Proteome of Pseudomonas putida KT2440 with CRISPRi repression of PP_0368 and PP_0528 compared with a control strain

In CRISPR interference, a catalytically inactive Cas9 directed by guide RNAs sits on a gene and blocks its transcription. Here an isoprenol-producing P. putida KT2440 strain carries a guide array against PP_0368, annotated as an acyl-CoA dehydrogenase, and PP_0528. It is compared with a control CRISPRi strain without targeting guides. The targets were chosen by heuristics and genome-scale modelling as candidates for raising isoprenol titre.

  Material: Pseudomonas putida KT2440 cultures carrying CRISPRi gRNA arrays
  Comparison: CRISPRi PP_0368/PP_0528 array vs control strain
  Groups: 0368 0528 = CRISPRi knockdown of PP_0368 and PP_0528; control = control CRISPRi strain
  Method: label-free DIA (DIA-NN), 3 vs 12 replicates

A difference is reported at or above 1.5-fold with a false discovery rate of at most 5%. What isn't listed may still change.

Of 1383 proteins compared, 2 were higher and 3 lower in “0368 0528” than in “control”.

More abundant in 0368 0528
  fpvA, Outer membrane ferripyoverdine receptor FpvA, TonB-dependent | 37×, 3/3 agree, q=0.05
  fadB, Fatty acid oxidation complex subunit alpha | 3.5×, 3/3 agree, q=0.05

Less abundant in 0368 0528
  PP_0368, Acyl-CoA dehydrogenase | 11×, 3/3 agree, q=0.006

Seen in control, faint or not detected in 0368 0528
  PP_2673, Pentapeptide repeat family protein | 11/12 replicates
  PP_0085, DUF883 domain-containing protein | 10/12 replicates

The acyl-CoA dehydrogenase PP_0368 falls about elevenfold, confirming the knockdown, whereas the PP_0528 product is not among the changed proteins. The fatty acid oxidation subunit FadB rises, and the ferripyoverdine receptor FpvA is strongly raised, a sign that these cultures may be sensing iron limitation.